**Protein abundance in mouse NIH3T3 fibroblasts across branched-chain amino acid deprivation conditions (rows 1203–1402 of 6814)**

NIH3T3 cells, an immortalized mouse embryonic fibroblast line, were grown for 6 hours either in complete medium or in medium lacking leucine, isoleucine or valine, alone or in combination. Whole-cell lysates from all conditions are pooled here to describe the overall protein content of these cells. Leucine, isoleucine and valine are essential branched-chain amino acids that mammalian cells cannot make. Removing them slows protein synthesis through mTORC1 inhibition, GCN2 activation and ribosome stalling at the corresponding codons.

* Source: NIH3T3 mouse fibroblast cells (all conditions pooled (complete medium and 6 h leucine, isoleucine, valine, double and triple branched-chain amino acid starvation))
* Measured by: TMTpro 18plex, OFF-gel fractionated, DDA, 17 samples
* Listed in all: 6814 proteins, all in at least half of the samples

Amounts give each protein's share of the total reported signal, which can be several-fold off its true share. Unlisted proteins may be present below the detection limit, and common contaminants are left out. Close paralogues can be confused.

Lrrc47 (Leucine-rich repeat-containing protein 47) [Q505F5]: 0.017%; Pgls (6-phosphogluconolactonase) [Q9CQ60]: 0.017%; Dcps (m7GpppX diphosphatase) [Q9DAR7]: 0.017%; Mmp14 (Matrix metalloproteinase-14) [P53690]: 0.017%; Zfr (Zinc finger RNA-binding protein) [O88532]: 0.017%; Oga (Protein O-GlcNAcase) [Q9EQQ9]: 0.017%; Prpf31 (U4/U6 small nuclear ribonucleoprotein Prp31) [Q8CCF0]: 0.017%; Ap3d1 (AP-3 complex subunit delta-1) [O54774]: 0.017%; Hells (Lymphocyte-specific helicase) [Q60848]: 0.017%; Psmd4 (26S proteasome non-ATPase regulatory subunit 4) [O35226]: 0.017%; Sh3glb1 (Endophilin-B1) [Q9JK48]: 0.017%; Atp1b3 (Sodium/potassium-transporting ATPase subunit beta-3) [P97370]: 0.017%; Cops6 (COP9 signalosome complex subunit 6) [O88545]: 0.017%; Grb2 (Growth factor receptor-bound protein 2) [Q60631]: 0.017%; Sumo1 (Small ubiquitin-related modifier 1) [P63166]: 0.017%.
Lnpep (Leucyl-cystinyl aminopeptidase) [Q8C129]: 0.017%; Slc38a2 (Sodium-coupled neutral amino acid symporter 2) [Q8CFE6]: 0.017%; Gmds (GDP-mannose 4,6 dehydratase) [Q8K0C9]: 0.017%; Nxf1 (Nuclear RNA export factor 1) [Q99JX7]: 0.017%; Tcof1 (Treacle protein) [O08784]: 0.017%; Sfr1 (Swi5-dependent recombination DNA repair protein 1 homolog) [Q8BP27]: 0.017%; Capza2 (F-actin-capping protein subunit alpha-2) [P47754]: 0.017%; Arpc5 (Actin-related protein 2/3 complex subunit 5) [Q9CPW4]: 0.017%; Stk10 (Serine/threonine-protein kinase 10) [O55098]: 0.017%; Itga5 (Integrin alpha-5) [P11688]: 0.017%; Pfkm (ATP-dependent 6-phosphofructokinase, muscle type) [P47857]: 0.017%; Nup98 (Nuclear pore complex protein Nup98-Nup96) [Q6PFD9]: 0.017%; Eif1 (Eukaryotic translation initiation factor 1) [P48024]: 0.017%; Cndp2 (Cytosolic non-specific dipeptidase) [Q9D1A2]: 0.017%; Clasp1 (CLIP-associating protein 1) [E9Q6L0]: 0.017%.
Nup85 (Nuclear pore complex protein Nup85) [Q8R480]: 0.017%; Nup214 (Nuclear pore complex protein Nup214) [Q80U93]: 0.017%; Heatr3 (HEAT repeat-containing protein 3) [Q8BQM4]: 0.017%; Sec24d (Sec24-related gene family, member D (S. cerevisiae)) [Q6NXL1]: 0.017%; Rpl32 (Large ribosomal subunit protein eL32) [P62911]: 0.017%; Atp6v1b2 (V-type proton ATPase subunit B, brain isoform) [P62814]: 0.017%; Casp3 (Caspase-3) [P70677]: 0.017%; Pak1ip1 (p21-activated protein kinase-interacting protein 1) [Q9DCE5]: 0.017%; Slc25a12 (Electrogenic aspartate/glutamate antiporter SLC25A12, mitochondrial) [Q8BH59]: 0.017%; Srpra (Signal recognition particle receptor subunit alpha) [Q9DBG7]: 0.017%; Rpl19 (Large ribosomal subunit protein eL19) [P84099]: 0.017%; Rtn3 (Reticulon-3) [Q9ES97]: 0.017%; Pak2 (Serine/threonine-protein kinase PAK 2) [Q8CIN4]: 0.017%; Scarb2 (Lysosome membrane protein 2) [O35114]: 0.017%; Ythdf2 (YTH domain-containing family protein 2) [Q91YT7]: 0.017%.
Rcn2 (Reticulocalbin-2) [Q8BP92]: 0.017%; Csnk2b (Casein kinase II subunit beta) [P67871]: 0.017%; Magt1 (Magnesium transporter protein 1) [A2ADH1]: 0.017%; Eps8l2 (Epidermal growth factor receptor kinase substrate 8-like protein 2) [Q99K30]: 0.017%; Nup155 (Nuclear pore complex protein Nup155) [Q99P88]: 0.017%; Ncoa5 (Nuclear receptor coactivator 5) [Q91W39]: 0.017%; Ebna1bp2 (Probable rRNA-processing protein EBP2) [Q9D903]: 0.017%; Xdh (Xanthine dehydrogenase/oxidase) [Q00519]: 0.017%; Drg2 (Developmentally-regulated GTP-binding protein 2) [Q9QXB9]: 0.016%; Pgp (Glycerol-3-phosphate phosphatase) [Q8CHP8]: 0.016%; Arl8b (ADP-ribosylation factor-like protein 8B) [Q9CQW2]: 0.016%; Polr2a (DNA-directed RNA polymerase subunit) [A0A0R4J0V5]: 0.016%; Itgav (Integrin alpha-V) [P43406]: 0.016%; Atp6v1c1 (V-type proton ATPase subunit C 1) [Q9Z1G3]: 0.016%; H1-0 (Histone H1.0) [P10922]: 0.016%.
Mif (Macrophage migration inhibitory factor) [P34884]: 0.016%; Ywhag (14-3-3 protein gamma) [P61982]: 0.016%; Tmem33 (Transmembrane protein 33) [A0A0R4J1Z3]: 0.016%; Echs1 (Enoyl-CoA hydratase, mitochondrial) [Q8BH95]: 0.016%; Cdk11b (Cyclin-dependent kinase 11B) [A2A9P6]: 0.016%; Bin1 (Bin1 protein) [Q6P1B9]: 0.016%; Sympk (Symplekin) [Q80X82]: 0.016%; Ykt6 (Synaptobrevin homolog YKT6) [Q9CQW1]: 0.016%; Surf6 (Surfeit locus protein 6) [P70279]: 0.016%; Alyref (THO complex subunit 4) [O08583]: 0.016%; Rpl28 (Large ribosomal subunit protein eL28) [P41105]: 0.016%; Rps29 (Small ribosomal subunit protein uS14) [P62274]: 0.016%; Rpa1 (Replication protein A subunit) [Q5SWN2]: 0.016%; Pycr2 (Pyrroline-5-carboxylate reductase 2) [Q922Q4]: 0.016%; Prrc2a (Protein PRRC2A) [Q7TSC1]: 0.016%.
Hnrnpll (Heterogeneous nuclear ribonucleoprotein L-like) [Q921F4]: 0.016%; Galnt2 (Polypeptide N-acetylgalactosaminyltransferase 2) [Q6PB93]: 0.016%; U2af1 (Splicing factor U2AF 35 kDa subunit) [Q9D883]: 0.016%; Ciapin1 (Anamorsin) [Q8WTY4]: 0.016%; Ppp2r5d (Serine/threonine-protein phosphatase 2A 56 kDa regulatory subunit) [Q91V89]: 0.016%; Zpr1 (Zinc finger protein ZPR1) [Q62384]: 0.016%; Slc12a4 (Solute carrier family 12 member 4) [Q9JIS8]: 0.016%; Nes (Nestin) [Q6P5H2]: 0.016%; Gfpt1 (Glutamine--fructose-6-phosphate aminotransferase [isomerizing] 1) [P47856]: 0.016%; Asph (Aspartyl/asparaginyl beta-hydroxylase) [Q8CBM2]: 0.016%; Bcat2 (Branched-chain-amino-acid aminotransferase, mitochondrial) [O35855]: 0.016%; Tubb2a (Tubulin beta-2A chain) [Q7TMM9]: 0.016%; Ctr9 (RNA polymerase-associated protein CTR9 homolog) [Q62018]: 0.016%; Actr1a (Alpha-centractin) [P61164]: 0.016%; Aatf (Protein AATF) [Q9JKX4]: 0.016%.
Nmral1 (NmrA-like family domain-containing protein 1) [D3YU12]: 0.016%; Hmgn2 (Hmgn2 protein) [Q5XK38]: 0.016%; Smarcc1 (SWI/SNF complex subunit SMARCC1) [P97496]: 0.016%; Polr1a (DNA-directed RNA polymerase I subunit RPA1) [O35134]: 0.016%; Pwp1 (Periodic tryptophan protein 1 homolog) [Q99LL5]: 0.016%; Map2k1 (Dual specificity mitogen-activated protein kinase kinase 1) [P31938]: 0.016%; Sucla2 (Succinate--CoA ligase [ADP-forming] subunit beta, mitochondrial) [Q9Z2I9]: 0.016%; Rps5 (Small ribosomal subunit protein uS7) [P97461]: 0.016%; Ppp1r18 (Phostensin) [Q8BQ30]: 0.016%; Vdac3 (Non-selective voltage-gated ion channel VDAC3) [Q60931]: 0.016%; Snx6 (Sorting nexin-6) [Q6P8X1]: 0.016%; Pcyox1 (Prenylcysteine oxidase 1) [Q9CQF9]: 0.016%; Acaa2 (3-ketoacyl-CoA thiolase, mitochondrial) [Q8BWT1]: 0.016%; RO60 (RNA-binding protein Ro60) [O08848]: 0.016%; Polr2b (DNA-directed RNA polymerase II subunit RPB2) [Q8CFI7]: 0.016%.
Esf1 (ESF1 homolog) [Q3V1V3]: 0.016%; Ranbp3 (Ran-binding protein 3) [Q9CT10]: 0.016%; Tjp1 (Tight junction protein ZO-1) [B9EHJ3]: 0.016%; Tra2b (Transformer-2 protein homolog beta) [F8WJG3]: 0.016%; Cox5b (Cytochrome c oxidase subunit 5B, mitochondrial) [P19536]: 0.016%; Comt (Catechol O-methyltransferase) [O88587]: 0.016%; Ctsd (Cathepsin D) [P18242]: 0.016%; Sbds (Ribosome maturation protein SBDS) [P70122]: 0.016%; Hibch (3-hydroxyisobutyryl-CoA hydrolase, mitochondrial) [Q8QZS1]: 0.016%; Tacc2 (Transforming acidic coiled-coil-containing protein 2) [E9Q8T1]: 0.016%; Dclk1 (Serine/threonine-protein kinase DCLK1) [Q9JLM8]: 0.016%; Sqstm1 (Sequestosome-1) [Q64337]: 0.016%; Sf3b6 (Splicing factor 3B subunit 6) [P59708]: 0.016%; Gapvd1 (GTPase-activating protein and VPS9 domain-containing protein 1) [Q6PAR5]: 0.016%; Pepd (Xaa-Pro dipeptidase) [Q11136]: 0.016%.
Ptcd3 (Small ribosomal subunit protein mS39) [Q14C51]: 0.016%; Golga2 (Golgin subfamily A member 2) [A0A6I8MX07]: 0.016%; Rps23 (Small ribosomal subunit protein uS12) [P62267]: 0.016%; Nifk (MKI67 FHA domain-interacting nucleolar phosphoprotein) [Q91VE6]: 0.016%; Dbnl (Drebrin-like protein) [Q62418]: 0.016%; Itga3 (Integrin alpha-3) [Q62470]: 0.016%; Timm13 (Mitochondrial import inner membrane translocase subunit Tim13) [P62075]: 0.016%; Nudcd3 (NudC domain-containing protein 3) [Q8R1N4]: 0.016%; Ergic1 (Endoplasmic reticulum-Golgi intermediate compartment protein) [A0A494BAK4]: 0.015%; Nup88 (Nuclear pore complex protein Nup88) [Q8CEC0]: 0.015%; Capns1 (Calpain small subunit 1) [O88456]: 0.015%; Psmd7 (26S proteasome non-ATPase regulatory subunit 7) [P26516]: 0.015%; Kpna1 (Importin subunit alpha-5) [Q60960]: 0.015%; Acat2 (Acetyl-CoA acetyltransferase, cytosolic) [Q8CAY6]: 0.015%; Cpsf1 (Cleavage and polyadenylation-specificity factor subunit 1) [A0A2R8VK76]: 0.015%.
Fkbp11 (Peptidyl-prolyl cis-trans isomerase FKBP11) [Q9D1M7]: 0.015%; Gclc (Glutamate--cysteine ligase catalytic subunit) [P97494]: 0.015%; Hmox1 (Heme oxygenase 1) [P14901]: 0.015%; Hist1h2bp (Histone H2B type 1-P) [Q8CGP2]: 0.015%; Ptpa (Serine/threonine-protein phosphatase 2A activator) [P58389]: 0.015%; Dnajb6 (DnaJ homolog subfamily B member 6) [O54946]: 0.015%; Jpt2 (Jupiter microtubule associated homolog 2) [Q6PGH2]: 0.015%; Nt5dc3 (5'-nucleotidase domain-containing protein 3) [Q3UHB1]: 0.015%; Pbdc1 (Protein PBDC1) [Q9D0B6]: 0.015%; Ik (Protein Red) [Q9Z1M8]: 0.015%; Luzp4 (Leucine zipper protein 4) [B1AV09]: 0.015%; Tpx2 (Targeting protein for Xklp2) [A2APB8]: 0.015%; Xab2 (Pre-mRNA-splicing factor SYF1) [Q9DCD2]: 0.015%; Pno1 (RNA-binding protein PNO1) [Q9CPS7]: 0.015%; Sfxn1 (Sideroflexin-1) [Q99JR1]: 0.015%.
Elac2 (Zinc phosphodiesterase ELAC protein 2) [Q80Y81]: 0.015%; Ttc39b (Tetratricopeptide repeat protein 39B) [Q8BYY4]: 0.015%; Utp18 (U3 small nucleolar RNA-associated protein 18 homolog) [Q5SSI6]: 0.015%; Papss1 (Bifunctional 3'-phosphoadenosine 5'-phosphosulfate synthase 1) [Q6NZM8]: 0.015%; Dhx36 (ATP-dependent DNA/RNA helicase DHX36) [Q8VHK9]: 0.015%; Dnajc10 (DnaJ homolog subfamily C member 10) [Q9DC23]: 0.015%; Bms1 (BMS1 homolog, ribosome assembly protein (Yeast)) [Q6PGF5]: 0.015%; Rbm8a (RNA-binding protein 8A) [Q9CWZ3]: 0.015%; Exoc4 (Exocyst complex component 4) [O35382]: 0.015%; Ipo4 (Importin-4) [Q8VI75]: 0.015%; Eci1 (Enoyl-CoA delta isomerase 1, mitochondrial) [P42125]: 0.015%; Steap1 (STEAP1 protein) [Q9CWR7]: 0.015%; Ctsl (Procathepsin L) [P06797]: 0.015%; Prkca (Protein kinase C) [Q4VA93]: 0.015%; Cbr3 (Carbonyl reductase [NADPH] 3) [Q8K354]: 0.015%.
Nup160 (Nuclear pore complex protein Nup160) [Q9Z0W3]: 0.015%; Cip2a (Protein CIP2A) [D3Z7B5]: 0.015%; Snrpb2 (U2 small nuclear ribonucleoprotein B'') [Q9CQI7]: 0.015%; Cpsf6 (Cleavage and polyadenylation specificity factor subunit 6) [H3BJW3]: 0.015%; Bicd2 (Protein bicaudal D homolog 2) [Q921C5]: 0.015%; Sart3 (Spliceosome associated factor 3, U4/U6 recycling protein) [Q9JLI8]: 0.015%; Unc45a (Protein unc-45 homolog A) [A0A5K1VVS7]: 0.015%; Bod1l (Biorientation of chromosomes in cell division protein 1-like 1) [E9Q6J5]: 0.015%; Cpt2 (Carnitine O-palmitoyltransferase 2, mitochondrial) [P52825]: 0.015%; Scaf11 (SR-related CTD-associated factor 11) [E9PZM7]: 0.015%; Myo5a (Unconventional myosin-Va) [Q99104]: 0.015%; Cspg4 (Chondroitin sulfate proteoglycan 4) [Q8VHY0]: 0.015%; Hmgn1 (Non-histone chromosomal protein HMG-14) [A0A3B2W3M7]: 0.015%; Arglu1 (Arginine and glutamate-rich protein 1) [Q3UL36]: 0.015%; Atxn2 (Ataxin-2) [O70305]: 0.015%.
Uaca (Uveal autoantigen with coiled-coil domains and ankyrin repeats) [A0A0R4J0S7]: 0.015%; Lgals9 (Galectin) [G3X9T7]: 0.015%; Sf1 (Splicing factor 1) [D3YZC9]: 0.015%; Eif2b3 (Eukaryotic translation initiation factor 2B, subunit 3) [B1AUN2]: 0.015%; Aip (AH receptor-interacting protein) [O08915]: 0.015%; Hp1bp3 (Heterochromatin protein 1-binding protein 3) [Q3TEA8]: 0.015%; Cyrib (CYFIP-related Rac1 interactor B) [Q921M7]: 0.015%; Pgm2 (Phosphopentomutase) [Q7TSV4]: 0.015%; Map2k3 (Dual specificity mitogen-activated protein kinase kinase 3) [O09110]: 0.015%; Galk1 (Galactokinase) [Q9R0N0]: 0.015%; Csrp1 (Cysteine and glycine-rich protein 1) [P97315]: 0.015%; Ppp2r1b (Serine/threonine-protein phosphatase 2A 65 kDa regulatory subunit A beta isoform) [Q7TNP2]: 0.015%; Ercc6l (DNA excision repair protein ERCC-6-like) [Q8BHK9]: 0.015%; Myg1 (MYG1 exonuclease) [Q9JK81]: 0.015%; Npc2 (NPC intracellular cholesterol transporter 2) [Q9Z0J0]: 0.015%.
Acsl1 (Long-chain-fatty-acid--CoA ligase) [D3Z041]: 0.015%; Myo1b (Unconventional myosin-Ib) [P46735]: 0.015%; Psmb2 (Proteasome subunit beta type-2) [Q9R1P3]: 0.015%; Cab39 (Calcium-binding protein 39) [Q06138]: 0.015%; Marcksl1 (MARCKS-related protein) [P28667]: 0.015%.